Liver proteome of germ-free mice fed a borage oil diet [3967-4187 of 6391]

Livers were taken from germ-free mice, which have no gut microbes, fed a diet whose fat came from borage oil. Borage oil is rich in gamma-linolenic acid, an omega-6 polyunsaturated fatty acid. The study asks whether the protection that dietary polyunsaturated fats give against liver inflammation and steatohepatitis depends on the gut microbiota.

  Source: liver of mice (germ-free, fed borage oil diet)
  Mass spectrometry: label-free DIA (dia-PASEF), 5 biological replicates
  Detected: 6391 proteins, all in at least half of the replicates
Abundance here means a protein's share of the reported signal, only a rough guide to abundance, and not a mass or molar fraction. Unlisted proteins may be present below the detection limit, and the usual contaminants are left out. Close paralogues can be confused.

Exosc7 (Exosome complex exonuclease RRP42): 9 ppm; Abhd6 (Monoacylglycerol lipase ABHD6): 9 ppm; Add3 (Gamma-adducin): 9 ppm; Stam2 (Signal transducing adapter molecule 2): 9 ppm; Htt (Huntingtin): 9 ppm; Hcfc2 (Host cell factor 2): 9 ppm; Ptprg (Receptor-type tyrosine-protein phosphatase gamma): 9 ppm; Actbl2 (Beta-actin-like protein 2): 9 ppm; Pex16 (Peroxisomal membrane protein PEX16): 9 ppm; Hamp (Hepcidin): 9 ppm, found in 4 of 5; Kank3 (KN motif and ankyrin repeat domain-containing protein 3): 9 ppm; Cant1 (Soluble calcium-activated nucleotidase 1): 9 ppm; Elane (Neutrophil elastase): 9 ppm, found in 4 of 5; Ubap2l (Ubiquitin-associated protein 2-like): 9 ppm; Rnf25 (E3 ubiquitin-protein ligase RNF25): 9 ppm; Magi3 (Membrane-associated guanylate kinase, WW and PDZ domain-containing protein 3): 9 ppm; Rap2a (Ras-related protein Rap-2a): 9 ppm; Mrtfb (Myocardin-related transcription factor B): 9 ppm; Srpk2 (SRSF protein kinase 2): 9 ppm; Ints11 (Integrator complex subunit 11): 9 ppm; Cep170b (Centrosomal protein of 170 kDa protein B): 8.9 ppm; Glt1d1 (Glycosyltransferase 1 domain-containing protein 1): 8.9 ppm; Trappc6a (Trafficking protein particle complex subunit 6A): 8.9 ppm.
Cebpzos (Protein CEBPZOS): 8.9 ppm; Krt7 (Keratin, type II cytoskeletal 7): 8.9 ppm; Alkbh6 (Probable RNA/DNA demethylase ALKBH6): 8.9 ppm; Msto1 (Protein misato homolog 1): 8.9 ppm; Q8C3W1 (Uncharacterized protein C1orf198 homolog): 8.9 ppm; Snx17 (Sorting nexin-17): 8.9 ppm; Fbxo4 (F-box only protein 4): 8.9 ppm; Mtr (Methionine synthase): 8.9 ppm; Mrpl28 (Large ribosomal subunit protein bL28m): 8.9 ppm; Rab3ip (Rab-3A-interacting protein): 8.9 ppm; Dcaf5 (DDB1- and CUL4-associated factor 5): 8.9 ppm; Garem1 (GRB2-associated and regulator of MAPK protein): 8.9 ppm; Ern1 (Serine/threonine-protein kinase/endoribonuclease IRE1): 8.9 ppm; Rab32 (Ras-related protein Rab-32): 8.9 ppm; Septin8 (Septin-8): 8.9 ppm; Nfrkb (Nuclear factor related to kappa-B-binding protein): 8.9 ppm; Hook1 (Protein Hook homolog 1): 8.9 ppm; Tut7 (Terminal uridylyltransferase 7): 8.9 ppm; Polr2e (DNA-directed RNA polymerases I, II, and III subunit RPABC1): 8.9 ppm; Cnn1 (Calponin-1): 8.9 ppm, found in 3 of 5; Hmga1 (High mobility group protein HMG-I/HMG-Y): 8.8 ppm; Acsl4 (Long-chain-fatty-acid--CoA ligase 4): 8.8 ppm; F5 (Coagulation factor V): 8.8 ppm.
Washc1 (WASH complex subunit 1): 8.8 ppm; Cacul1 (CDK2-associated and cullin domain-containing protein 1): 8.8 ppm; Timm17b (Mitochondrial import inner membrane translocase subunit Tim17-B): 8.8 ppm; Cnp (2',3'-cyclic-nucleotide 3'-phosphodiesterase): 8.8 ppm; Hdac3 (Histone deacetylase 3): 8.8 ppm; Dpt (Dermatopontin): 8.8 ppm; Parn (Poly(A)-specific ribonuclease PARN): 8.8 ppm; Ptpn1 (Tyrosine-protein phosphatase non-receptor type 1): 8.8 ppm; Bcam (Basal cell adhesion molecule): 8.8 ppm; Magi1 (Membrane-associated guanylate kinase, WW and PDZ domain-containing protein 1): 8.8 ppm; Mcam (Cell surface glycoprotein MUC18): 8.8 ppm; Tbc1d9b (TBC1 domain family member 9B): 8.8 ppm; Cars2 (Probable cysteine--tRNA ligase, mitochondrial): 8.8 ppm; Rgp1 (RAB6A-GEF complex partner protein 2): 8.8 ppm, found in 4 of 5; Nckap1 (Nck-associated protein 1): 8.8 ppm; Swap70 (Switch-associated protein 70): 8.8 ppm; Stim2 (Stromal interaction molecule 2): 8.8 ppm; Fam169b (Protein FAM169B): 8.8 ppm; Ppil2 (RING-type E3 ubiquitin-protein ligase PPIL2): 8.8 ppm; Akap8l (A-kinase anchor protein 8-like): 8.7 ppm; Bloc1s6 (Biogenesis of lysosome-related organelles complex 1 subunit 6): 8.7 ppm; Itch (E3 ubiquitin-protein ligase Itchy): 8.7 ppm; Cdipt (CDP-diacylglycerol--inositol 3-phosphatidyltransferase): 8.7 ppm.
Mrpl14 (Large ribosomal subunit protein uL14m): 8.7 ppm; Habp4 (Intracellular hyaluronan-binding protein 4): 8.7 ppm; Dsc2 (Desmocollin-2): 8.7 ppm; Wdtc1 (WD and tetratricopeptide repeats protein 1): 8.7 ppm; Wtap (Pre-mRNA-splicing regulator WTAP): 8.7 ppm; Atp2b1 (Plasma membrane calcium-transporting ATPase 1): 8.7 ppm; Tubgcp3 (Gamma-tubulin complex component 3): 8.7 ppm; Sparc (SPARC): 8.7 ppm; Il1rn (Interleukin-1 receptor antagonist protein): 8.7 ppm; Fgd4 (FYVE, RhoGEF and PH domain-containing protein 4): 8.7 ppm; Crygn (Gamma-crystallin N): 8.7 ppm; Chuk (Inhibitor of nuclear factor kappa-B kinase subunit alpha): 8.7 ppm; Inpp5a (Inositol polyphosphate-5-phosphatase A): 8.7 ppm; Arhgap12 (Rho GTPase-activating protein 12): 8.7 ppm; Ankrd52 (Serine/threonine-protein phosphatase 6 regulatory ankyrin repeat subunit C): 8.6 ppm; Impdh1 (Inosine-5'-monophosphate dehydrogenase 1): 8.6 ppm; Nufip2 (FMR1-interacting protein NUFIP2): 8.6 ppm; Smoc1 (SPARC-related modular calcium-binding protein 1): 8.6 ppm; Tdp2 (Tyrosyl-DNA phosphodiesterase 2): 8.6 ppm; Gbp1 (Guanylate-binding protein 1): 8.6 ppm; Accs (1-aminocyclopropane-1-carboxylate synthase-like protein 1): 8.6 ppm; Cnn2 (Calponin-2): 8.6 ppm; Fam91a1 (Protein FAM91A1): 8.6 ppm.
Tor2a (Torsin-2A): 8.6 ppm; Ergic1 (Endoplasmic reticulum-Golgi intermediate compartment protein 1): 8.6 ppm; Slco1a4 (Solute carrier organic anion transporter family member 1A4): 8.6 ppm; Tprg1l (Tumor protein p63-regulated gene 1-like protein): 8.6 ppm; Stk11 (Serine/threonine-protein kinase STK11): 8.6 ppm; Ccnh (Cyclin-H): 8.6 ppm; Bmp2k (BMP-2-inducible protein kinase): 8.6 ppm; Bri3bp (BRI3-binding protein): 8.6 ppm; Aven (Cell death regulator Aven): 8.6 ppm; Bicd2 (Protein bicaudal D homolog 2): 8.6 ppm; Bin2 (Bridging integrator 2): 8.6 ppm; P01670 (Ig kappa chain V-III region PC 6684): 8.6 ppm; Rab4b (Ras-related protein Rab-4B): 8.6 ppm; Map3k7 (Mitogen-activated protein kinase kinase kinase 7): 8.6 ppm; Timm29 (Mitochondrial import inner membrane translocase subunit Tim29): 8.6 ppm; Cd38 (ADP-ribosyl cyclase/cyclic ADP-ribose hydrolase 1): 8.5 ppm; Ahctf1 (Protein ELYS): 8.5 ppm; Soat2 (Sterol O-acyltransferase 2): 8.5 ppm; Htatsf1 (17S U2 SnRNP complex component HTATSF1): 8.5 ppm; Dis3l2 (DIS3-like exonuclease 2): 8.5 ppm; Aplf (Aprataxin and PNK-like factor): 8.5 ppm; Ddx56 (Probable ATP-dependent RNA helicase DDX56): 8.5 ppm; Vrk2 (Serine/threonine-protein kinase VRK2): 8.5 ppm.
Kif21a (Kinesin-like protein KIF21A): 8.5 ppm; Gucd1 (Protein GUCD1): 8.5 ppm, found in 4 of 5; Tamm41 (Phosphatidate cytidylyltransferase, mitochondrial): 8.5 ppm; Ascc2 (Activating signal cointegrator 1 complex subunit 2): 8.5 ppm; Glb1l (Beta-galactosidase-1-like protein): 8.5 ppm; Itfg1 (T-cell immunomodulatory protein): 8.5 ppm; Dhx58 (ATP-dependent RNA helicase DHX58): 8.5 ppm; Lyrm1 (LYR motif-containing protein 1): 8.5 ppm; Aplp2 (Amyloid beta precursor like protein 2): 8.5 ppm, found in 4 of 5; Commd2 (COMM domain-containing protein 2): 8.5 ppm; Fgf1 (Fibroblast growth factor 1): 8.5 ppm; Cog3 (Conserved oligomeric Golgi complex subunit 3): 8.4 ppm; Nr3c1 (Glucocorticoid receptor): 8.4 ppm; Cela1 (Chymotrypsin-like elastase family member 1): 8.4 ppm; Ncbp1 (Nuclear cap-binding protein subunit 1): 8.4 ppm; Cebpz (CCAAT/enhancer-binding protein zeta): 8.4 ppm; Rpap3 (RNA polymerase II-associated protein 3): 8.4 ppm; Ngrn (Neugrin): 8.4 ppm; Ascc3 (Activating signal cointegrator 1 complex subunit 3): 8.4 ppm; Larp7 (La-related protein 7): 8.4 ppm; St3gal4 (CMP-N-acetylneuraminate-beta-galactosamide-alpha-2,3-sialyltransferase 4): 8.4 ppm; Atp6v1d (V-type proton ATPase subunit D): 8.4 ppm; Rmnd5a (E3 ubiquitin-protein ligase RMND5A): 8.4 ppm.
Dpysl3 (Dihydropyrimidinase-related protein 3): 8.4 ppm; Atg12 (Ubiquitin-like protein ATG12): 8.4 ppm; Tmem43 (Transmembrane protein 43): 8.4 ppm; Ttc7a (Tetratricopeptide repeat protein 7A): 8.4 ppm; Irf2bpl (Probable E3 ubiquitin-protein ligase IRF2BPL): 8.4 ppm; Esrra (Steroid hormone receptor ERR1): 8.4 ppm; Gmds (GDP-mannose 4,6 dehydratase): 8.4 ppm; Elp1 (Elongator complex protein 1): 8.4 ppm; Upp2 (Uridine phosphorylase 2): 8.4 ppm, found in 4 of 5; Coil (Coilin): 8.4 ppm; Gnpda2 (Glucosamine-6-phosphate deaminase 2): 8.4 ppm; Rapgef4 (Rap guanine nucleotide exchange factor 4): 8.4 ppm; Rmc1 (Regulator of MON1-CCZ1 complex): 8.3 ppm; Ggh (Gamma-glutamyl hydrolase): 8.3 ppm; Alg13 (UDP-N-acetylglucosamine transferase subunit ALG13): 8.3 ppm; Rock2 (Rho-associated protein kinase 2): 8.3 ppm; Osgep (tRNA N6-adenosine threonylcarbamoyltransferase): 8.3 ppm; Ankrd40 (Ankyrin repeat domain-containing protein 40): 8.3 ppm; Pkn1 (Serine/threonine-protein kinase N1): 8.3 ppm; Gga2 (ADP-ribosylation factor-binding protein GGA2): 8.3 ppm; Noa1 (Nitric oxide-associated protein 1): 8.3 ppm; Cirbp (Cold-inducible RNA-binding protein): 8.3 ppm; Trim26 (Tripartite motif-containing protein 26): 8.3 ppm.
Smyd5 (Protein-lysine N-trimethyltransferase SMYD5): 8.3 ppm; Ahsa2 (Activator of 90 kDa heat shock protein ATPase homolog 2): 8.3 ppm; Gtpbp8 (GTP-binding protein 8): 8.3 ppm; Stk16 (Serine/threonine-protein kinase 16): 8.2 ppm; Trappc3 (Trafficking protein particle complex subunit 3): 8.2 ppm; Ankle2 (Ankyrin repeat and LEM domain-containing protein 2): 8.2 ppm; IntS13 (Integrator complex subunit 13): 8.2 ppm; Plcg1 (1-phosphatidylinositol 4,5-bisphosphate phosphodiesterase gamma-1): 8.2 ppm; Pdcd10 (Programmed cell death protein 10): 8.2 ppm; Smug1 (Single-strand selective monofunctional uracil DNA glycosylase): 8.2 ppm, found in 4 of 5; Lrrc57 (Leucine-rich repeat-containing protein 57): 8.2 ppm; Ppp2r1b (Serine/threonine-protein phosphatase 2A 65 kDa regulatory subunit A beta isoform): 8.2 ppm; Cwc27 (Spliceosome-associated protein CWC27 homolog): 8.2 ppm; Nelfa (Negative elongation factor A): 8.2 ppm; Gsk3a (Glycogen synthase kinase-3 alpha): 8.2 ppm; Gna12 (Guanine nucleotide-binding protein subunit alpha-12): 8.2 ppm; Cbfb (Core-binding factor subunit beta): 8.2 ppm; Mtres1 (Mitochondrial transcription rescue factor 1): 8.2 ppm; Drap1 (Dr1-associated corepressor): 8.2 ppm; Tmem126b (Complex I assembly factor TMEM126B, mitochondrial): 8.2 ppm; Zzef1 (Zinc finger ZZ-type and EF-hand domain-containing protein 1): 8.1 ppm; Ntmt1 (N-terminal Xaa-Pro-Lys N-methyltransferase 1): 8.1 ppm; Yod1 (Ubiquitin thioesterase OTU1): 8.1 ppm.
Nup35 (Nucleoporin NUP35): 8.1 ppm; Rnf214 (RING finger protein 214): 8.1 ppm; Mapk14 (Mitogen-activated protein kinase 14): 8.1 ppm; Leo1 (RNA polymerase-associated protein LEO1): 8.1 ppm; Fbxo21 (F-box only protein 21): 8.1 ppm; Tmem256 (Transmembrane protein 256): 8.1 ppm; Snx15 (Sorting nexin-15): 8.1 ppm; Pde12 (2',5'-phosphodiesterase 12): 8.1 ppm; Scamp3 (Secretory carrier-associated membrane protein 3): 8.1 ppm; Vamp8 (Vesicle-associated membrane protein 8): 8.1 ppm; Mrps33 (Small ribosomal subunit protein mS33): 8.1 ppm; Slc2a9 (Solute carrier family 2, facilitated glucose transporter member 9): 8.1 ppm; Wdr41 (WD repeat-containing protein 41): 8.1 ppm; Plek (Pleckstrin): 8.1 ppm; Acap2 (Arf-GAP with coiled-coil, ANK repeat and PH domain-containing protein 2): 8.1 ppm; Ankrd49 (Ankyrin repeat domain-containing protein 49): 8.1 ppm; Cst3 (Cystatin-C): 8.1 ppm; Tnpo2 (Transportin-2): 8.1 ppm; Rbm5 (RNA-binding protein 5): 8.1 ppm; Impact (Protein IMPACT): 8.1 ppm; Stx6 (Syntaxin-6): 8.1 ppm; Stmn1 (Stathmin): 8.1 ppm; Mfn1 (Mitofusin-1): 8.1 ppm.
Xpo4 (Exportin-4): 8.1 ppm; Rchy1 (RING finger and CHY zinc finger domain-containing protein 1): 8.1 ppm; Cyp7a1 (Cytochrome P450 7A1): 8.1 ppm; Mgmt (Methylated-DNA--protein-cysteine methyltransferase): 8.1 ppm; Tbc1d13 (TBC1 domain family member 13): 8 ppm; Aqp1 (Aquaporin-1): 8 ppm; Gtf2f2 (General transcription factor IIF subunit 2): 8 ppm; Mme (Neprilysin): 8 ppm; Seh1l (Nucleoporin SEH1): 8 ppm; Syk (Tyrosine-protein kinase SYK): 8 ppm; Phgdh (D-3-phosphoglycerate dehydrogenase): 8 ppm, found in 4 of 5; Kdsr (3-ketodihydrosphingosine reductase): 8 ppm; Atg4a (Cysteine protease ATG4A): 8 ppm; Colec12 (Collectin-12): 8 ppm.